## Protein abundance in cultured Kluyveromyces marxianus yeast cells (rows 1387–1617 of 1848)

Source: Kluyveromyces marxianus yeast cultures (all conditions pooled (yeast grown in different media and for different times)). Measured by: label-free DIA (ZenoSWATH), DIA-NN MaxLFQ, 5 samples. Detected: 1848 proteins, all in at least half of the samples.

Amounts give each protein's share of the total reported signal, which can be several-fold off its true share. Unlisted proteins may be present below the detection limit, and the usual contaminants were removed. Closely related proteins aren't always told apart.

CAF16 (CCR4-associated factor 16): 50 ppm, detected in 4 of 5; SPC110 (Spindle pole body component 110): 50 ppm; UBC13 (Ubiquitin-conjugating enzyme E2 13): 50 ppm, detected in 3 of 5; MPM1 (Mitochondrial peculiar membrane protein 1): 50 ppm, detected in 3 of 5; TAF12 (Transcription initiation factor TFIID subunit 12): 50 ppm; MAP1 (Methionine aminopeptidase): 50 ppm, detected in 4 of 5; ENP2 (Ribosome biogenesis protein ENP2): 50 ppm, detected in 3 of 5; PTC5 (Protein phosphatase 2C homolog 5): 50 ppm, detected in 4 of 5; VPS60 (Vacuolar protein-sorting-associated protein 60): 50 ppm; RBG1 (GTP-binding protein RBG1): 50 ppm; TFA1 (Transcription initiation factor IIE subunit alpha): 49 ppm; COQ4 (Ubiquinone biosynthesis protein COQ4, mitochondrial): 49 ppm; LOC1 (60S ribosomal subunit assembly/export protein LOC1): 49 ppm, detected in 3 of 5; SWA2 (Auxilin-like clathrin uncoating factor SWA2): 49 ppm, detected in 3 of 5; VPS29 (Vacuolar protein sorting-associated protein 29): 49 ppm, detected in 4 of 5; NAM7 (ATP-dependent helicase NAM7): 49 ppm; YET3 (Endoplasmic reticulum transmembrane protein): 48 ppm, detected in 3 of 5; IAH1 (Isoamyl acetate-hydrolyzing esterase): 48 ppm, detected in 4 of 5; VTC2 (Vacuolar transporter chaperone 2): 48 ppm; ARP8 (Actin-related protein 8): 48 ppm.
TPS2 (Trehalose-phosphatase): 48 ppm, detected in 4 of 5; SWI3 (RSC chromatin remodeling complex subunit RSC8): 48 ppm; SCO1 (SCO): 48 ppm; OSH2 (Oxysterol-binding protein homolog 1): 48 ppm; FIS1 (Mitochondrial fission 1 protein): 47 ppm, detected in 4 of 5; MDN1 (Midasin): 47 ppm; PUS1 (tRNA pseudouridine synthase 1): 47 ppm; MVP1 (Sorting nexin MVP1): 47 ppm; ERO1 (Endoplasmic oxidoreductin-1): 47 ppm; KAP120 (Importin beta-like protein KAP120): 47 ppm; TAF3 (Transcription initiation factor TFIID subunit 3): 47 ppm, detected in 4 of 5; UTP13 (U3 small nucleolar RNA-associated protein 13): 47 ppm, detected in 4 of 5; KLMA_50617 (Golgin IMH1): 47 ppm, detected in 4 of 5; POM33 (UPF0121 membrane protein YLL023C): 47 ppm; MCK1 (Protein kinase MCK1): 47 ppm; GLC8 (Protein GLC8): 47 ppm; rplN (54S ribosomal protein L38): 47 ppm, detected in 4 of 5; KLMA_60185 (Uncharacterized protein YKL077W): 47 ppm, detected in 4 of 5; MGM101 (Mitochondrial genome maintenance protein MGM101): 47 ppm; TFG2 (Transcription initiation factor IIF subunit beta): 47 ppm, detected in 4 of 5.
EMG1 (Uncharacterized protein): 46 ppm, detected in 4 of 5; MEX67 (mRNA export factor MEX67): 46 ppm, detected in 3 of 5; KLMA_40450 (Uncharacterized protein YLR407W): 46 ppm, detected in 4 of 5; ACS1 (Acetyl-coenzyme A synthetase): 46 ppm, detected in 4 of 5; SQT1 (Ribosome assembly protein SQT1): 46 ppm, detected in 3 of 5; SAP190 (SIT4-associating protein SAP190): 46 ppm, detected in 4 of 5; DCAF13 (Protein SOF1): 46 ppm; DEG1 (tRNA pseudouridine synthase 3): 46 ppm; KLMA_10235 (WW domain-containing protein YFL010C): 46 ppm; CYP707A7 (Lanosterol 14-alpha demethylase): 46 ppm, detected in 3 of 5; CRM1 (Exportin-1): 46 ppm; DRS2 (Phospholipid-transporting ATPase): 46 ppm, detected in 4 of 5; IWS1 (Transcription factor IWS1): 45 ppm; USO1 (Intracellular protein transport protein USO1): 45 ppm; DPL1 (Sphingosine-1-phosphate lyase): 45 ppm; DIS3 (Exosome complex exonuclease DIS3): 45 ppm; IRR1 (Cohesin subunit SCC3): 45 ppm; KLMA_70343 (Pyridoxal phosphate homeostasis protein): 45 ppm, detected in 3 of 5; SYH1 (Uncharacterized protein YPL105C): 44 ppm; mug70 (Meiotically up-regulated gene 70 protein): 44 ppm, detected in 4 of 5.
ERV1 (Sulfhydryl oxidase): 44 ppm, detected in 3 of 5; KLMA_40239 (37S ribosomal protein S28): 44 ppm; GAS5 (1,3-beta-glucanosyltransferase): 44 ppm; KLMA_60302 (Ino eighty subunit 3): 44 ppm; KLMA_70209 (Uncharacterized PH domain-containing protein YPR091C): 44 ppm; MRPL20 (54S ribosomal protein L20): 44 ppm, detected in 3 of 5; DUS3 (tRNA-dihydrouridine(47) synthase): 44 ppm; NUP116 (Nucleoporin NUP116/NSP116): 44 ppm; FPK1 (Probable serine/threonine-protein kinase YNR047W): 44 ppm, detected in 3 of 5; KLMA_80022 (ATP synthase subunit epsilon): 44 ppm; WBP1 (Dolichyl-diphosphooligosaccharide--protein glycosyltransferase subunit WBP1): 44 ppm; KLMA_10829 (Cell wall protein CWP1): 43 ppm, detected in 3 of 5; SUM1 (Suppressor of mar1-1 protein): 43 ppm; VPS13 (Vacuolar protein sorting-associated protein): 43 ppm; RET1 (DNA-directed RNA polymerase subunit beta): 43 ppm; LRE1 (Uncharacterized protein): 43 ppm, detected in 4 of 5; NUT2 (Mediator of RNA polymerase II transcription subunit 10): 43 ppm, detected in 3 of 5; PRD1 (Saccharolysin): 42 ppm; ARP4 (Actin-related protein 4): 42 ppm; LCB5 (Sphingoid long chain base kinase 5): 42 ppm.
UBX3 (UBX domain-containing protein 3): 42 ppm; GCD1 (Translation initiation factor eIF-2B subunit gamma): 42 ppm, detected in 4 of 5; NUP60 (Uncharacterized protein DDB_G0271670): 42 ppm, detected in 4 of 5; UTP14 (U3 small nucleolar RNA-associated protein 14): 42 ppm, detected in 4 of 5; ERG25 (C-4 methylsterol oxidase): 42 ppm, detected in 3 of 5; RRP8 (Ribosomal RNA-processing protein 8): 42 ppm; COX19 (Cytochrome c oxidase assembly protein COX19): 42 ppm, detected in 4 of 5; KLMA_10560 (Glutathione transferase 3): 42 ppm, detected in 3 of 5; SPC25 (Kinetochore protein SPC25): 42 ppm, detected in 3 of 5; UBP1 (Ubiquitin carboxyl-terminal hydrolase): 42 ppm; CSE1 (Importin alpha re-exporter): 41 ppm; KLMA_70066 (Conserved hypothetical membrane protein): 41 ppm; NMA1 (Nicotinamide-nucleotide adenylyltransferase): 41 ppm; YAK1 (Dual specificity protein kinase YAK1): 41 ppm; PRS4 (Ribose-phosphate diphosphokinase): 41 ppm, detected in 3 of 5; GCD6 (eIF-2B GDP-GTP exchange factor subunit epsilon): 41 ppm, detected in 4 of 5; MRPL35 (54S ribosomal protein L35): 41 ppm; TPK2 (cAMP-dependent protein kinase type 2): 41 ppm, detected in 4 of 5; CTF4 (DNA polymerase alpha-binding protein): 41 ppm; NAB3 (Nuclear polyadenylated RNA-binding protein 3): 41 ppm, detected in 4 of 5.
KLMA_60453 (Uncharacterized protein): 41 ppm; SIP3 (Protein SIP3): 41 ppm; SLI1 (N-acetyltransferase SLI1): 40 ppm, detected in 3 of 5; KLMA_80320 (Uncharacterized protein): 40 ppm; NOP9 (Nucleolar protein 9): 40 ppm; KLMA_60330 (RING finger protein C2F3.16): 40 ppm; KLMA_10329 (RRM): 40 ppm; QNS1 (Glutamine-dependent NAD(+) synthetase): 40 ppm, detected in 4 of 5; VAR1 (Ribosomal protein VAR1, mitochondrial): 40 ppm, detected in 3 of 5; KLMA_60367 (Hypothetical membrane protein): 40 ppm; KLMA_30573 (Pheromone-regulated membrane protein 10): 40 ppm; LCB1 (Serine palmitoyltransferase 1): 40 ppm, detected in 4 of 5; KLMA_30274 (Fumarate reductase): 40 ppm, detected in 4 of 5; FCP1 (RNA polymerase II subunit A C-terminal domain phosphatase): 40 ppm, detected in 4 of 5; MRPL4 (54S ribosomal protein L4, mitochondrial): 40 ppm, detected in 3 of 5; CDC53 (Cell division control protein 53): 40 ppm; UBP11 (Ubiquitin carboxyl-terminal hydrolase 7): 40 ppm, detected in 4 of 5; GLT1 (Glutamate synthase): 40 ppm, detected in 4 of 5; IKI3 (Elongator complex protein 1): 40 ppm; RTT103 (Regulator of Ty1 transposition): 40 ppm, detected in 3 of 5.
MAS1 (Mitochondrial-processing peptidase subunit beta): 40 ppm; GDA1 (Guanosine-diphosphatase): 39 ppm; FES1 (Hsp70 nucleotide exchange factor FES1): 39 ppm, detected in 4 of 5; PRS1 (Ribose-phosphate diphosphokinase): 39 ppm, detected in 3 of 5; PSK1 (Probable serine/threonine-protein kinase YAL017W): 39 ppm; RPO31 (DNA-directed RNA polymerase subunit): 39 ppm; YOP1 (Protein YOP1): 39 ppm; PEX13 (Peroxin-13): 39 ppm; GLK1 (Phosphotransferase): 39 ppm, detected in 3 of 5; UTP8 (U3 small nucleolar RNA-associated protein 8): 39 ppm; NEO1 (Phospholipid-transporting ATPase): 39 ppm; RPC19 (DNA-directed RNA polymerases I and III subunit RPAC2): 38 ppm; VPS27 (Vacuolar protein sorting-associated protein 27): 38 ppm; KLMA_60092 (RING-type E3 ubiquitin transferase): 38 ppm; EPL1 (Enhancer of polycomb-like protein): 38 ppm, detected in 4 of 5; NOG2 (Nucleolar GTP-binding protein 2): 38 ppm; MSH3 (DNA mismatch repair protein MSH3): 38 ppm, detected in 4 of 5; RDI1 (Rho GDP-dissociation inhibitor): 38 ppm; RIM1 (Single-stranded DNA-binding protein RIM1): 38 ppm; KLMA_80058 (UPF0103 protein YJR008W): 38 ppm.
THI80 (Thiamine pyrophosphokinase): 38 ppm, detected in 4 of 5; ATG27 (Autophagy-related protein 27): 38 ppm; KLMA_60475 (Uncharacterized protein YIL077C): 38 ppm, detected in 4 of 5; CHD1 (Chromo domain-containing protein 1): 38 ppm; FSH1 (Family of serine hydrolases 1): 38 ppm; SRP101 (Signal recognition particle receptor subunit alpha homolog): 38 ppm, detected in 4 of 5; ROT2 (Glucosidase 2 subunit alpha): 37 ppm, detected in 4 of 5; SEC9 (Protein transport protein SEC9): 37 ppm; PAM16 (Mitochondrial import inner membrane translocase subunit TIM16): 37 ppm, detected in 4 of 5; ARF3 (ADP-ribosylation factor 3): 37 ppm, detected in 3 of 5; KLMA_30026 (Uncharacterized RNA-binding protein YKL214C): 37 ppm, detected in 4 of 5; SPA2 (Protein SPA2): 37 ppm; PDS5 (Sister chromatid cohesion protein PDS5): 37 ppm, detected in 4 of 5; RFC2 (Replication factor C subunit 2): 37 ppm, detected in 4 of 5; DOA1 (Protein DOA1): 37 ppm, detected in 3 of 5; FMP41 (Uncharacterized mitochondrial hydrolase FMP41): 37 ppm, detected in 4 of 5; HPR1 (THO complex subunit HPR1): 37 ppm; MRM1 (rRNA methyltransferase): 37 ppm; KLMA_50508 (UPF0661 TPR repeat-containing protein YDR161W): 37 ppm; NAT1 (N-terminal acetyltransferase A complex subunit NAT1): 37 ppm, detected in 3 of 5.
MSW1 (Tryptophanyl-tRNA synthetase): 37 ppm; PSD1 (Phosphatidylserine decarboxylase proenzyme 1, mitochondrial): 36 ppm, detected in 4 of 5; DUT1 (Deoxyuridine 5'-triphosphate nucleotidohydrolase): 36 ppm, detected in 4 of 5; RPN6 (26S proteasome regulatory subunit RPN6): 36 ppm, detected in 4 of 5; KLMA_20651 (Binder of USO1 and GRH1 protein 1): 36 ppm; HDA1 (Histone deacetylase): 36 ppm; PPZ1 (Serine/threonine-protein phosphatase): 36 ppm, detected in 4 of 5; NUP159 (Nucleoporin NUP159): 36 ppm; FAP7 (Adenylate kinase isoenzyme 6 homolog): 36 ppm, detected in 3 of 5; DUO1 (DASH complex subunit DUO1): 36 ppm, detected in 4 of 5; GLG1 (GT8_Glycogenin): 36 ppm, detected in 4 of 5; BNI1 (FH2 super family): 36 ppm; KLMA_80342 (Deoxyribonuclease Tat-D): 36 ppm, detected in 4 of 5; RIM8 (pH-response regulator protein palF/RIM8): 35 ppm; TPA1 (PKHD-type hydroxylase TPA1): 35 ppm, detected in 3 of 5; YTA12 (Mitochondrial respiratory chain complexes assembly protein RCA1): 35 ppm, detected in 4 of 5; RRP42 (Exosome complex component RRP42): 35 ppm, detected in 3 of 5; KLMA_30533 (4,5-DOPA dioxygenase extradiol-like protein): 35 ppm, detected in 4 of 5; TRL1 (tRNA ligase): 35 ppm; MSP1 (Protein MSP1): 35 ppm, detected in 3 of 5.
RPC82 (DNA-directed RNA polymerase III subunit RPC3): 35 ppm; MTR4 (ATP-dependent RNA helicase DOB1): 35 ppm, detected in 4 of 5; PRK1 (Actin-regulating kinase PRK1): 35 ppm, detected in 3 of 5; SNL1 (HSP70 co-chaperone SNL1): 35 ppm, detected in 4 of 5; RRP6 (Exosome complex exonuclease RRP6): 35 ppm; MSN5 (Protein MSN5): 35 ppm; RGC1 (Protein ASK10): 35 ppm, detected in 4 of 5; PEX6 (Peroxisomal biogenesis factor 6): 35 ppm; SIL1 (Nucleotide exchange factor SIL1): 34 ppm; FLC2 (Flavin carrier protein 2): 34 ppm; BUD27 (Bud site selection protein 27): 34 ppm; TCM62 (Mitochondrial chaperone TCM62): 34 ppm; RPN8 (26S proteasome regulatory subunit RPN8): 34 ppm; SNQ2 (Protein SNQ2): 34 ppm, detected in 4 of 5; RPS25B (40S ribosomal protein S25): 34 ppm, detected in 3 of 5; ESF1 (Pre-rRNA-processing protein ESF1): 34 ppm; MUK1 (Protein MUK1): 33 ppm; UTR2 (Glycosidase): 33 ppm; NAB6 (RNA-binding protein NAB6): 33 ppm; ECM21 (Protein ECM21): 33 ppm, detected in 4 of 5.
SAS10 (Something about silencing protein 10): 33 ppm; KLMA_40335 (Protein-serine/threonine kinase): 33 ppm, detected in 4 of 5; SEC5 (Exocyst complex component SEC5): 33 ppm, detected in 4 of 5; BNI5 (Bud neck protein 5): 33 ppm; MZM1 (Protein FMP36): 33 ppm, detected in 4 of 5; HFI1 (Transcriptional coactivator HFI1/ADA1): 33 ppm, detected in 4 of 5; SEC65 (Signal recognition particle SEC65 subunit): 33 ppm; AFG2 (ATPase family gene 2 protein): 33 ppm; RRP15 (Ribosomal RNA-processing protein 15): 33 ppm, detected in 3 of 5; LSM6 (U6 snRNA-associated Sm-like protein LSm6): 33 ppm, detected in 3 of 5; MCM6 (DNA helicase): 33 ppm, detected in 4 of 5; CTR1 (Copper transporter): 33 ppm, detected in 3 of 5; RLF2 (Chromatin assembly factor 1 subunit p90): 32 ppm, detected in 4 of 5; VMA6 (V-type proton ATPase subunit): 32 ppm, detected in 3 of 5; ARDH (D-arabinitol 2-dehydrogenase [ribulose-forming]): 32 ppm, detected in 4 of 5; RIX7 (Ribosome biogenesis ATPase RIX7): 32 ppm, detected in 4 of 5; NAM8 (Protein NAM8): 32 ppm; HSP12 (12 kDa heat shock protein): 32 ppm, detected in 4 of 5; KLMA_60307 (Mmc1 C-terminal domain-containing protein): 32 ppm; GUT1 (Glycerol kinase): 32 ppm, detected in 3 of 5.
NUP145 (Nucleoporin NUP145): 31 ppm; SET2 (Histone-lysine N-methyltransferase, H3 lysine-36 specific): 31 ppm, detected in 4 of 5; TFC4 (Transcription factor tau 131 kDa subunit): 31 ppm, detected in 4 of 5; GAL11 (Mediator of RNA polymerase II transcription subunit 15): 31 ppm; ACN9 (Succinate dehydrogenase assembly factor 3, mitochondrial): 31 ppm, detected in 3 of 5; CAR2 (Ornithine aminotransferase): 31 ppm, detected in 3 of 5; MNN10 (Uncharacterized alpha-1): 31 ppm, detected in 3 of 5; GNT1-A (Glucose N-acetyltransferase 1-A): 31 ppm; PDE2 (Phosphodiesterase): 31 ppm; GLO4 (Glyoxalase II): 31 ppm; PRX1a (Peroxiredoxin-like protein DDB_G0282517): 31 ppm, detected in 4 of 5.